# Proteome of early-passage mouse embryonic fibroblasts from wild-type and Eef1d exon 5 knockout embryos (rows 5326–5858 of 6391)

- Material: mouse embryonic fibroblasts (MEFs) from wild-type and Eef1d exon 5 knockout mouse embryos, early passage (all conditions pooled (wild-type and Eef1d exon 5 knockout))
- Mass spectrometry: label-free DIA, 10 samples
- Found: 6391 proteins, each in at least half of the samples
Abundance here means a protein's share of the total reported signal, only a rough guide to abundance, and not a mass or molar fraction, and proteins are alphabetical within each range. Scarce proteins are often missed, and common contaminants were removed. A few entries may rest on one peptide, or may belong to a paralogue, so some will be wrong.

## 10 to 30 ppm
gene	protein
Usp33	Ubiquitin carboxyl-terminal hydrolase 33

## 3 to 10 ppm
gene	protein
Aamdc	Mth938 domain-containing protein
Aar2	Protein AAR2 homolog
Abcb11	Bile salt export pump
Abhd11	sn-1-specific diacylglycerol lipase ABHD11
Abhd5	1-acylglycerol-3-phosphate O-acyltransferase ABHD5
Abi2	Abl interactor 2
Abl1	Tyrosine-protein kinase ABL1
Abl2	Tyrosine-protein kinase ABL2
Ablim1	Actin-binding LIM protein 1
Acad11	Acyl-CoA dehydrogenase family member 11
Actr8	Actin-related protein 8
Adam15	Disintegrin and metalloproteinase domain-containing protein 15
Adamtsl4	ADAMTS-like protein 4
Adck1	AarF domain-containing protein kinase 1
Adcy3	Adenylate cyclase type 3
Adgra2	Adhesion G protein-coupled receptor A2
Aff4	AF4/FMR2 family member 4
Agap1	Arf-GAP with GTPase, ANK repeat and PH domain-containing protein 1
Ago1	Protein argonaute-1
Agpat5	1-acyl-sn-glycerol-3-phosphate acyltransferase epsilon
Akap10	A-kinase anchor protein 10, mitochondrial
Akap13	A-kinase anchor protein 13
Akap8l	A-kinase anchor protein 8-like
Akt3	RAC-gamma serine/threonine-protein kinase
Alas1	5-aminolevulinate synthase, non-specific, mitochondrial
Aldh1a1	Aldehyde dehydrogenase 1A1
Aldob	Fructose-bisphosphate aldolase B
Alox5	Polyunsaturated fatty acid 5-lipoxygenase
Als2	Alsin
Ammecr1	Nuclear protein AMMECR1
Amz2	Archaemetzincin-2
Anapc11	Anaphase-promoting complex subunit 11
Ankmy2	Ankyrin repeat and MYND domain-containing protein 2
Ankrd10	Ankyrin repeat domain-containing protein 10
Ankrd11	Ankyrin repeat domain-containing protein 11
Ap3s2	AP-3 complex subunit sigma-2
Ap4s1	AP-4 complex subunit sigma-1
Arf1	ADP-ribosylation factor 1
Arfrp1	ADP-ribosylation factor-related protein 1
Arhgap42	Rho GTPase-activating protein 42
Arhgef28	Rho guanine nucleotide exchange factor 28
Arhgef5	Rho guanine nucleotide exchange factor 5
Arid4b	AT-rich interactive domain-containing protein 4B
Armcx2	Armadillo repeat-containing X-linked protein 2
Arpc1a	Actin-related protein 2/3 complex subunit 1A
Atf6b	Cyclic AMP-dependent transcription factor ATF-6 beta
Atg12	Ubiquitin-like protein ATG12
Atg9a	Autophagy-related protein 9A
Atm	Serine-protein kinase ATM
Atp9b	Probable phospholipid-transporting ATPase IIB
Atr	Serine/threonine-protein kinase ATR
Atxn3	Ataxin-3
Aurka	Aurora kinase A
Azi2	5-azacytidine-induced protein 2
B3galnt1	UDP-GalNAc:beta-1,3-N-acetylgalactosaminyltransferase 1
B3glct	Beta-1,3-glucosyltransferase
Bach1	Transcription regulator protein BACH1
Bag4	BAG family molecular chaperone regulator 4
Baiap2l1	BAR/IMD domain-containing adapter protein 2-like 1
Banp	Protein BANP
Baz2a	Bromodomain adjacent to zinc finger domain protein 2A
Bcap29	B-cell receptor-associated protein 29
Bcl2	Apoptosis regulator Bcl-2
Bend3	BEN domain-containing protein 3
Bfar	Bifunctional apoptosis regulator
Bmper	BMP-binding endothelial regulator protein
Bnip3l	BCL2/adenovirus E1B 19 kDa protein-interacting protein 3-like
Bora	Protein aurora borealis
Borcs5	BLOC-1-related complex subunit 5
Borcs7	BLOC-1-related complex subunit 7
Bphl	Serine hydrolase BPHL
Btbd11	
Bud13	BUD13 homolog
Ca3	Carbonic anhydrase 3
Cacul1	CDK2-associated and cullin domain-containing protein 1
Casc3	Protein CASC3
Caskin2	Caskin-2
Cbr4	3-oxoacyl-[acyl-carrier-protein] reductase
Cbx2	Chromobox protein homolog 2
Cbx4	E3 SUMO-protein ligase CBX4
Ccdc174	Coiled-coil domain-containing protein 174
Ccnd2	G1/S-specific cyclin-D2
Ccne1	G1/S-specific cyclin-E1
Ccnt1	Cyclin-T1
Cd9	CD9 antigen
Cdc37l1	Hsp90 co-chaperone Cdc37-like 1
Cdc42bpg	Serine/threonine-protein kinase MRCK gamma
Cdca2	Cell division cycle-associated protein 2
Cdh13	Cadherin-13
Cdh3	Cadherin-3
Cdh6	Cadherin-6
Cdkn2b	Cyclin-dependent kinase 4 inhibitor B
Cenpi	Centromere protein I
Cenpv	Centromere protein V
Cep131	Centrosomal protein of 131 kDa
Cep250	Centrosome-associated protein CEP250
Ces1d	Carboxylesterase 1D
Ces3a	Carboxylesterase 3A
Chchd6	MICOS complex subunit Mic25
Chchd7	Coiled-coil-helix-coiled-coil-helix domain-containing protein 7
Chd2	Chromodomain-helicase-DNA-binding protein 2
Chd5	Chromodomain-helicase-DNA-binding protein 5
Cirbp	Cold-inducible RNA-binding protein
Clasrp	CLK4-associating serine/arginine rich protein
Clcn4	H(+)/Cl(-) exchange transporter 4
Clec11a	C-type lectin domain family 11 member A
Cmtr2	Cap-specific mRNA (nucleoside-2'-O-)-methyltransferase 2
Cnnm3	Metal transporter CNNM3
Cnrip1	CB1 cannabinoid receptor-interacting protein 1
Col2a1	Collagen alpha-1(II) chain
Col6a5	Collagen alpha-5(VI) chain
Comp	Cartilage oligomeric matrix protein
Coq5	2-methoxy-6-polyprenyl-1,4-benzoquinol methylase, mitochondrial
Coq6	Ubiquinone biosynthesis monooxygenase COQ6, mitochondrial
Coq9	Ubiquinone biosynthesis protein COQ9, mitochondrial
Crebbp	Histone lysine acetyltransferase CREBBP
Crmp1	Dihydropyrimidinase-related protein 1
Crybg3	Beta/gamma crystallin domain-containing protein 3
Csgalnact2	Chondroitin sulfate N-acetylgalactosaminyltransferase 2
Ctdspl2	CTD small phosphatase-like protein 2
Cuedc1	CUE domain-containing protein 1
Daam2	Disheveled-associated activator of morphogenesis 2
Dap	Death-associated protein 1
Dcaf11	DDB1- and CUL4-associated factor 11
Dcaf6	DDB1- and CUL4-associated factor 6
Ddx11	ATP-dependent DNA helicase DDX11
Dennd1a	DENN domain-containing protein 1A
Dgat1	Diacylglycerol O-acyltransferase 1
Dgkq	Diacylglycerol kinase theta
Dhx32	Putative pre-mRNA-splicing factor ATP-dependent RNA helicase DHX32
Dmap1	DNA methyltransferase 1-associated protein 1
Dnajb14	DnaJ homolog subfamily B member 14
Dnmt3a	DNA (cytosine-5)-methyltransferase 3A
Dock4	Dedicator of cytokinesis protein 4
Dock6	Dedicator of cytokinesis protein 6
Dock9	Dedicator of cytokinesis protein 9
Dph7	Diphthine methyltransferase
Dpp8	Dipeptidyl peptidase 8
Dstyk	Dual serine/threonine and tyrosine protein kinase
Dus3l	tRNA-dihydrouridine(47) synthase [NAD(P)(+)]-like
Dync2i1	Cytoplasmic dynein 2 intermediate chain 1
Dzip1l	Cilium assembly protein DZIP1L
Dzip3	E3 ubiquitin-protein ligase DZIP3
Ears2	Nondiscriminating glutamyl-tRNA synthetase EARS2, mitochondrial
Ehbp1	EH domain-binding protein 1
Eif1	Eukaryotic translation initiation factor 1
Eif1a	Eukaryotic translation initiation factor 1A
Eif2ak3	Eukaryotic translation initiation factor 2-alpha kinase 3
Engase	Cytosolic endo-beta-N-acetylglucosaminidase
Enpp4	Bis(5'-adenosyl)-triphosphatase enpp4
Epha3	Ephrin type-A receptor 3
Ephx2	Bifunctional epoxide hydrolase 2
Ercc4	DNA repair endonuclease XPF
Ercc5	DNA excision repair protein ERCC-5
Etnk1	Ethanolamine kinase 1
Evi5	Ecotropic viral integration site 5 protein
Eya4	Protein phosphatase EYA4
F13a1	Coagulation factor XIII A chain
F8a1	40-kDa huntingtin-associated protein
Faim	Fas apoptotic inhibitory molecule 1
Fam20b	Glycosaminoglycan xylosylkinase
Fam210a	Protein FAM210A
Fam210b	Protein FAM210B, mitochondrial
Fam76a	Protein FAM76A
Fars2	Phenylalanine--tRNA ligase, mitochondrial
Fblim1	Filamin-binding LIM protein 1
Fbxl20	F-box/LRR-repeat protein 20
Fbxl6	F-box/LRR-repeat protein 6
Fbxo21	F-box only protein 21
Fbxw11	F-box/WD repeat-containing protein 11
Fgd1	FYVE, RhoGEF and PH domain-containing protein 1
Fgd3	FYVE, RhoGEF and PH domain-containing protein 3
Fgfr1	Fibroblast growth factor receptor 1
Fgfr1op2	FGFR1 oncogene partner 2 homolog
Fibp	Acidic fibroblast growth factor intracellular-binding protein
Fkbpl	FK506-binding protein-like
Flt1	Vascular endothelial growth factor receptor 1
Fosl1	Fos-related antigen 1
Foxc1	Forkhead box protein C1
Foxred1	FAD-dependent oxidoreductase domain-containing protein 1
Fzd1	Frizzled-1
Gamt	Guanidinoacetate N-methyltransferase
Gas6	Growth arrest-specific protein 6
Gbp2	Guanylate-binding protein 2
Gcfc2	Intron Large complex component GCFC2
Gfm2	Ribosome-releasing factor 2, mitochondrial
Gga3	ADP-ribosylation factor-binding protein GGA3
Gjc1	Gap junction gamma-1 protein
Gmip	GEM-interacting protein
Gnao1	Guanine nucleotide-binding protein G(o) subunit alpha
Gnptab	N-acetylglucosamine-1-phosphotransferase subunits alpha/beta
Gorasp1	Golgi reassembly-stacking protein 1
Gpaa1	GPI-anchor transamidase component GPAA1
Gpatch2	G patch domain-containing protein 2
Gpatch8	G patch domain-containing protein 8
Grcc10	Protein C10
Grem2	Gremlin-2
Gsta3	Glutathione S-transferase A3
Gstcd	Glutathione S-transferase C-terminal domain-containing protein
Gtpbp10	GTP-binding protein 10
Gtpbp6	Putative GTP-binding protein 6
Haao	3-hydroxyanthranilate 3,4-dioxygenase
Hace1	E3 ubiquitin-protein ligase HACE1
Hal	Histidine ammonia-lyase
Hebp1	Heme-binding protein 1
Helz2	3'-5' exoribonuclease HELZ2
Hint2	Adenosine 5'-monophosphoramidase HINT2
Hoxd13	Homeobox protein Hox-D13
Hspa12a	Heat shock 70 kDa protein 12A
Iap	
Ice1	Little elongation complex subunit 1
Id3	DNA-binding protein inhibitor ID-3
Ifi30	Gamma-interferon-inducible lysosomal thiol reductase
Il10rb	Interleukin-10 receptor subunit beta
Il1r1	Interleukin-1 receptor type 1
Inhba	Inhibin beta A chain
Itfg1	T-cell immunomodulatory protein
Itgb3	Integrin beta-3
Itpkc	Inositol-trisphosphate 3-kinase C
Itpripl2	Inositol 1,4,5-trisphosphate receptor-interacting protein-like 2
Jmy	Junction-mediating and -regulatory protein
Jtb	Protein JTB
Kansl3	KAT8 regulatory NSL complex subunit 3
Kat5	Histone acetyltransferase KAT5
Kcmf1	E3 ubiquitin-protein ligase KCMF1
Kctd15	BTB/POZ domain-containing protein KCTD15
Kdm1b	Lysine-specific histone demethylase 1B
Kdm5b	Lysine-specific demethylase 5B
Khnyn	Protein KHNYN
Kif5c	Kinesin heavy chain isoform 5C
Kif7	Kinesin-like protein KIF7
Kifc3	Kinesin-like protein KIFC3
L2hgdh	L-2-hydroxyglutarate dehydrogenase, mitochondrial
L3mbtl3	Lethal(3)malignant brain tumor-like protein 3
Lamtor5	Ragulator complex protein LAMTOR5
Lancl3	LanC-like protein 3
Ldb1	LIM domain-binding protein 1
Leprot	Leptin receptor gene-related protein
Leprotl1	Leptin receptor overlapping transcript-like 1
Lgr4	Leucine-rich repeat-containing G-protein coupled receptor 4
Litaf	Lipopolysaccharide-induced tumor necrosis factor-alpha factor homolog
Lonp2	Lon protease homolog 2, peroxisomal
Loxl4	Lysyl oxidase homolog 4
Lpar2	Lysophosphatidic acid receptor 2
Lrrc43	Leucine-rich repeat-containing protein 43
Lrrc8d	Volume-regulated anion channel subunit LRRC8D
Lsm11	U7 snRNA-associated Sm-like protein LSm11
Lurap1l	Leucine rich adaptor protein 1-like
Ly6a	Lymphocyte antigen 6A-2/6E-1
Lypla2	Acyl-protein thioesterase 2
Lztr1	Leucine-zipper-like transcriptional regulator 1
Magi1	Membrane-associated guanylate kinase, WW and PDZ domain-containing protein 1
Magi3	Membrane-associated guanylate kinase, WW and PDZ domain-containing protein 3
Map1lc3a	Microtubule-associated protein 1 light chain 3 alpha
Map2k5	Dual specificity mitogen-activated protein kinase kinase 5
Map2k7	Dual specificity mitogen-activated protein kinase kinase 7
Map3k7	Mitogen-activated protein kinase kinase kinase 7
Map4k3	Mitogen-activated protein kinase kinase kinase kinase 3
Mapk12	Mitogen-activated protein kinase 12
Mapk13	Mitogen-activated protein kinase 13
Mapk8	Mitogen-activated protein kinase 8
Mbd1	Methyl-CpG-binding domain protein 1
Mbnl2	Muscleblind-like protein 2
Mbnl3	Muscleblind-like protein 3
Mboat7	Membrane-bound acylglycerophosphatidylinositol O-acyltransferase MBOAT7
Mdk	Midkine
Med10	Mediator of RNA polymerase II transcription subunit 10
Med13	Mediator of RNA polymerase II transcription subunit 13
Med24	Mediator of RNA polymerase II transcription subunit 24
Men1	Menin
Mga	MAX gene-associated protein
Mical3	[F-actin]-monooxygenase MICAL3
Micall1	MICAL-like protein 1
Mid1	E3 ubiquitin-protein ligase Midline-1
Mlst8	Target of rapamycin complex subunit LST8
Mpp5	
Mrpl14	Large ribosomal subunit protein uL14m
Mrpl33	Large ribosomal subunit protein bL33m
Msh3	DNA mismatch repair protein Msh3
Msl2	E3 ubiquitin-protein ligase MSL2
Mt2	Metallothionein-2
Mterf3	Transcription termination factor 3, mitochondrial
Mtfr1	Mitochondrial fission regulator 1
Mthfd2l	Bifunctional methylenetetrahydrofolate dehydrogenase/cyclohydrolase 2, mitochondrial
Mthfr	Methylenetetrahydrofolate reductase (NADPH)
Mtif3	Translation initiation factor IF-3, mitochondrial
Mtnd2	
Mto1	5-taurinomethyluridine-[tRNA] synthase subunit MTO1, mitochondrial
Mttp	Microsomal triglyceride transfer protein large subunit
Mvb12b	Multivesicular body subunit 12B
Myo10	Unconventional myosin-X
Nab1	NGFI-A-binding protein 1
Ndrg4	Protein NDRG4
Ndufaf5	Arginine-hydroxylase NDUFAF5, mitochondrial
Nectin1	Nectin-1
Nfat5	Nuclear factor of activated T-cells 5
Nfya	Nuclear transcription factor Y subunit alpha
Nhlrc3	NHL repeat-containing protein 3
Nipsnap1	Protein NipSnap homolog 1
Noct	Nocturnin
Nod2	Nucleotide-binding oligomerization domain-containing protein 2
Nol7	U3 small nucleolar RNA-associated protein NOL7
Notch1	Neurogenic locus notch homolog protein 1
Npr2	Atrial natriuretic peptide receptor 2
Nr2f6	Nuclear receptor subfamily 2 group F member 6
Nrde2	Nuclear exosome regulator NRDE2
Nrk	Nik-related protein kinase
Ntpcr	Cancer-related nucleoside-triphosphatase homolog
Oard1	ADP-ribose glycohydrolase OARD1
Orc2	Origin recognition complex subunit 2
Osbpl5	Oxysterol-binding protein-related protein 5
Oscp1	Protein OSCP1
P2rx4	P2X purinoceptor 4
Pabir1	P2R1A-PPP2R2A-interacting phosphatase regulator 1
Paip2	Polyadenylate-binding protein-interacting protein 2
Pak3	Serine/threonine-protein kinase PAK 3
Pak4	Serine/threonine-protein kinase PAK 4
Parp12	Protein mono-ADP-ribosyltransferase PARP12
Parp2	Poly [ADP-ribose] polymerase 2
Parp9	Protein mono-ADP-ribosyltransferase PARP9
Pars2	Probable proline--tRNA ligase, mitochondrial
Pcgf1	Polycomb group RING finger protein 1
Pde4c	3',5'-cyclic-AMP phosphodiesterase 4C
Pdgfd	Platelet-derived growth factor D
Pdpn	Podoplanin
Pdss2	All trans-polyprenyl-diphosphate synthase PDSS2
Peg10	Retrotransposon-derived protein PEG10
Pex3	Peroxisomal biogenesis factor 3
Phc3	Polyhomeotic-like protein 3
Phf8	Histone lysine demethylase PHF8
Phlda1	Pleckstrin homology-like domain family A member 1
Pias1	E3 SUMO-protein ligase PIAS1
Pign	GPI ethanolamine phosphate transferase 1
Pik3cb	Phosphatidylinositol 4,5-bisphosphate 3-kinase catalytic subunit beta isoform
Pik3r2	Phosphatidylinositol 3-kinase regulatory subunit beta
Pikfyve	1-phosphatidylinositol 3-phosphate 5-kinase
Pip4k2c	Phosphatidylinositol 5-phosphate 4-kinase type-2 gamma
Pitpnm1	Membrane-associated phosphatidylinositol transfer protein 1
Pja1	E3 ubiquitin-protein ligase Praja-1
Pja2	E3 ubiquitin-protein ligase Praja-2
Pklr	Pyruvate kinase PKLR
Pla2g6	85/88 kDa calcium-independent phospholipase A2
Plcd3	1-phosphatidylinositol 4,5-bisphosphate phosphodiesterase delta-3
Plekhg5	Pleckstrin homology domain-containing family G member 5
Plekhh3	Pleckstrin homology domain-containing family H member 3
Plpp2	Phospholipid phosphatase 2
Plscr3	Phospholipid scramblase 3
Pnpla8	Calcium-independent phospholipase A2-gamma
Pole2	DNA polymerase epsilon subunit 2
Polg	DNA polymerase subunit gamma-1
Polr2m	DNA-directed RNA polymerase II subunit GRINL1A
Polr3c	DNA-directed RNA polymerase III subunit RPC3
Pomt1	Protein O-mannosyl-transferase 1
Pphln1	Periphilin-1
Ppp2cb	Serine/threonine-protein phosphatase 2A catalytic subunit beta isoform
Ppp2r5b	Serine/threonine-protein phosphatase 2A 56 kDa regulatory subunit beta isoform
Prag1	Inactive tyrosine-protein kinase PRAG1
Prkab2	5'-AMP-activated protein kinase subunit beta-2
Prkd1	Serine/threonine-protein kinase D1
Prkdc	DNA-dependent protein kinase catalytic subunit
Prkg2	cGMP-dependent protein kinase 2
Prkrip1	PRKR-interacting protein 1
Prmt9	Protein arginine N-methyltransferase 9
Ptn	Pleiotrophin
Ptprg	Receptor-type tyrosine-protein phosphatase gamma
Ptprm	Receptor-type tyrosine-protein phosphatase mu
Ptprs	Receptor-type tyrosine-protein phosphatase S
Pygl	Glycogen phosphorylase, liver form
R3hcc1l	Coiled-coil domain-containing protein R3HCC1L
Rab27b	Ras-related protein Rab-27B
Rab3a	Ras-related protein Rab-3A
Rab3d	Ras-related protein Rab-3D
Rad51ap1	RAD51-associated protein 1
Ralgapb	Ral GTPase-activating protein subunit beta
Rap1gap2	Rap1 GTPase-activating protein 2
Rassf1	Ras association domain-containing protein 1
Rassf8	Ras association domain-containing protein 8
Rbm33	RNA-binding protein 33
Rbms1	RNA-binding motif, single-stranded-interacting protein 1
Rc3h1	Roquin-1
Rcor3	REST corepressor 3
Rel	Proto-oncogene c-Rel
Rgcc	Regulator of cell cycle RGCC
Rgp1	RAB6A-GEF complex partner protein 2
Rgs12	Regulator of G-protein signaling 12
Rin3	Ras and Rab interactor 3
Rnf11	RING finger protein 11
Rnf13	E3 ubiquitin-protein ligase RNF13
Rnf187	E3 ubiquitin-protein ligase RNF187
Rnf220	E3 ubiquitin-protein ligase Rnf220
Rnf6	E3 ubiquitin-protein ligase RNF6
Rp1l1	Retinitis pigmentosa 1-like 1 protein
Rpia	Ribose-5-phosphate isomerase
Rpp14	Ribonuclease P protein subunit p14
Rrp36	Ribosomal RNA processing protein 36 homolog
Rtf2	Replication termination factor 2
Samd9l	Sterile alpha motif domain-containing protein 9-like
Sap18	Histone deacetylase complex subunit SAP18
Sbf2	Myotubularin-related protein 13
Scnm1	Sodium channel modifier 1
Scyl3	Protein-associating with the carboxyl-terminal domain of ezrin
Sdhaf1	Succinate dehydrogenase assembly factor 1, mitochondrial
Sdhaf2	Succinate dehydrogenase assembly factor 2, mitochondrial
Sec61g	Protein transport protein Sec61 subunit gamma
Sema3f	Semaphorin-3F
Sepsecs	O-phosphoseryl-tRNA(Sec) selenium transferase
Sergef	Secretion-regulating guanine nucleotide exchange factor
Serinc3	Serine incorporator 3
Setd2	Histone-lysine N-methyltransferase SETD2
Sfr1	Swi5-dependent recombination DNA repair protein 1 homolog
Sgms1	Phosphatidylcholine:ceramide cholinephosphotransferase 1
Sh3d19	SH3 domain-containing protein 19
Sharpin	Sharpin
Shq1	Protein SHQ1 homolog
Shroom2	Protein Shroom2
Skt	Sickle tail protein
Slc19a2	Thiamine transporter 1
Slc1a3	Excitatory amino acid transporter 1
Slc25a15	Mitochondrial ornithine transporter 1
Slc25a46	Mitochondrial outer membrane protein SLC25A46
Slc26a2	Sulfate transporter
Slc27a6	Long-chain fatty acid transport protein 6
Slc31a2	Protein SLC31A2
Slc35a2	UDP-galactose translocator
Slc35c2	Solute carrier family 35 member C2
Slc35e1	Solute carrier family 35 member E1
Slc37a2	Glucose-6-phosphate exchanger SLC37A2
Slc6a9	Sodium- and chloride-dependent glycine transporter 1
Smim12	Small integral membrane protein 12
Snapc2	snRNA-activating protein complex subunit 2
Snx24	Sorting nexin-24
Spdl1	Protein Spindly
Sphk2	Sphingosine kinase 2
Spice1	Spindle and centriole-associated protein 1
Spns1	Protein spinster homolog 1
Spp1	Osteopontin
Spp2	Secreted phosphoprotein 24
Spry2	Protein sprouty homolog 2
Spry4	Protein sprouty homolog 4
Spty2d1	Protein SPT2 homolog
Stk16	Serine/threonine-protein kinase 16
Stk17b	Serine/threonine-protein kinase 17B
Stx17	Syntaxin-17
Stx2	Syntaxin-2
Supt7l	STAGA complex 65 subunit gamma
Suv39h1	Histone-lysine N-methyltransferase SUV39H1
Synj2	Synaptojanin-2
Taf8	Transcription initiation factor TFIID subunit 8
Tamm41	Phosphatidate cytidylyltransferase, mitochondrial
Tbc1d22a	TBC1 domain family member 22A
Tbc1d23	TBC1 domain family member 23
Tbcc	Tubulin-specific chaperone C
Tcf20	Transcription factor 20
Tcf7l1	Transcription factor 7-like 1
Tdp1	Tyrosyl-DNA phosphodiesterase 1
Tdrd7	Tudor domain-containing protein 7
Tead1	Transcriptional enhancer factor TEF-1
Tgfb1	Transforming growth factor beta-1 proprotein
Tgfbrap1	Transforming growth factor-beta receptor-associated protein 1
Thap11	THAP domain-containing protein 11
Thbs3	Thrombospondin-3
Thbs4	Thrombospondin-4
Thtpa	Thiamine-triphosphatase
Timm17a	Mitochondrial import inner membrane translocase subunit Tim17-A
Tmbim1	Protein lifeguard 3
Tmed3	Transmembrane emp24 domain-containing protein 3
Tmed8	Protein TMED8
Tmem123	Porimin
Tmem161a	Transmembrane protein 161A
Tmem176a	Transmembrane protein 176A
Tmem260	Protein O-mannosyl-transferase TMEM260
Tmem35a	Novel acetylcholine receptor chaperone
Tmub1	Transmembrane and ubiquitin-like domain-containing protein 1
Tnfaip2	Tumor necrosis factor alpha-induced protein 2
Tnfrsf23	Tumor necrosis factor receptor superfamily member 23
Tnk2	Activated CDC42 kinase 1
Tnrc6c	Trinucleotide repeat-containing gene 6C protein
Topors	E3 ubiquitin-protein ligase Topors
Tpcn1	Two pore calcium channel protein 1
Tpmt	Thiopurine S-methyltransferase
Tppp3	Tubulin polymerization-promoting protein family member 3
Trappc9	Trafficking protein particle complex subunit 9
Trim26	Tripartite motif-containing protein 26
Trmt44	Probable tRNA (uracil-O(2)-)-methyltransferase
Trpm7	Transient receptor potential cation channel subfamily M member 7
Tspan14	Tetraspanin-14
Tspan4	Tetraspanin-4
Tspyl1	Testis-specific Y-encoded-like protein 1
Tstd3	Thiosulfate sulfurtransferase/rhodanese-like domain-containing protein 3
Ttc19	Tetratricopeptide repeat protein 19, mitochondrial
Ttc28	Tetratricopeptide repeat protein 28
Ttc38	Tetratricopeptide repeat protein 38
Tti1	TELO2-interacting protein 1 homolog
Tubgcp5	Gamma-tubulin complex component 5
Txnip	Thioredoxin-interacting protein
Ube3d	E3 ubiquitin-protein ligase E3D
Uqcrq	Cytochrome b-c1 complex subunit 8
Usp1	Ubiquitin carboxyl-terminal hydrolase 1
Usp28	Ubiquitin carboxyl-terminal hydrolase 28
Usp36	Ubiquitin carboxyl-terminal hydrolase 36
Vav2	Guanine nucleotide exchange factor VAV2
Vill	Villin-like protein
Vps13a	Intermembrane lipid transfer protein VPS13A
Vrk3	Serine/threonine-protein kinase VRK3
Vti1a	Vesicle transport through interaction with t-SNAREs homolog 1A
Wasf1	Actin-binding protein WASF1
Wdfy2	WD repeat and FYVE domain-containing protein 2
Wdr19	WD repeat-containing protein 19
Wdr47	WD repeat-containing protein 47
Wdr59	GATOR2 complex protein WDR59
Wdr73	Integrator complex assembly factor WDR73
Wdr76	WD repeat-containing protein 76
Wdsub1	WD repeat, SAM and U-box domain-containing protein 1
Wipf2	WAS/WASL-interacting protein family member 2
Wipi1	WD repeat domain phosphoinositide-interacting protein 1
Xylt2	Xylosyltransferase 2
Yes1	Tyrosine-protein kinase Yes
Yipf1	Protein YIPF1
Zbtb7a	Zinc finger and BTB domain-containing protein 7A
Zcchc17	Zinc finger CCHC domain-containing protein 17
Zcchc3	Zinc finger CCHC domain-containing protein 3
Zer1	Protein zer-1 homolog
Zfand2b	AN1-type zinc finger protein 2B
Zfp62	Zinc finger protein 62
Zfyve19	Abscission/NoCut checkpoint regulator
Zhx3	Zinc fingers and homeoboxes protein 3
Zmym3	Zinc finger MYM-type protein 3
Zmynd11	Zinc finger MYND domain-containing protein 11
Znf219	Zinc finger protein 219
Znf513	Zinc finger protein 513
Znf609	Zinc finger protein 609
Zwint	Outer kinetochore KNL1 complex subunit ZWINT